## Cer 20:1;O2/24:1

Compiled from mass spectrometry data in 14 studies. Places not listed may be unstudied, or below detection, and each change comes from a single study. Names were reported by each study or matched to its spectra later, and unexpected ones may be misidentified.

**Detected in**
  blood plasma (Mus musculus)	2 studies
  medulla (Mus musculus)	2 studies
  midbrain (Mus musculus)	2 studies
  pons (Mus musculus)	2 studies
  thalamus (Mus musculus)	2 studies
  whole body (Haemonchus contortus)	1 study
  blood plasma (Homo sapiens)	1 study
  Huh7 cells (Homo sapiens)	1 study
  U2OS cells (Homo sapiens)	1 study
  blood (Homo sapiens)	1 study
  dorsolateral prefrontal cortex (Homo sapiens)	1 study
  HT-1080 cells (Homo sapiens)	1 study
  heart (Mus musculus)	1 study
  cerebral cortex (Mus musculus)	1 study
  cerebellum (Mus musculus)	1 study
  hippocampus (Mus musculus)	1 study
  hypothalamus (Mus musculus)	1 study
  olfactory bulb (Mus musculus)	1 study
  basal ganglia (Mus musculus)	1 study
  bone marrow-derived macrophages (Mus musculus)	1 study

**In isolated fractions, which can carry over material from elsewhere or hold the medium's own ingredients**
  kidney cortex, mitochondria (Rattus norvegicus)	1 study

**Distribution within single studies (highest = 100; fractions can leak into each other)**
  Mus musculus: thalamus 100, hypothalamus 76, midbrain 75, pons 59, down to olfactory bulb 10

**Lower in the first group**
  bone marrow-derived macrophages from mice; LPS plus IFNγ vs untreated: 1.7-fold (n=4)
  liver of pregnant mice at gestational day 17; LPS (5 h) vs vehicle: 1.6-fold (n=7)
  human U2OS osteosarcoma cells expressing Dmr-PERK; dimerizer (24 h) vs untreated: 1.9-fold (n=3)

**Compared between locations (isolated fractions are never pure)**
  brain regions of 92-week-old wild-type C57BL/6N mice; cerebellum vs cerebral cortex: 1.6-fold lower (n=16)
  brain regions of 92-week-old wild-type C57BL/6N mice; hippocampus vs cerebral cortex: 2.6-fold lower (n=16)
  brain regions of 92-week-old wild-type C57BL/6N mice; olfactory bulb vs cerebral cortex: 3.9-fold lower (n=15)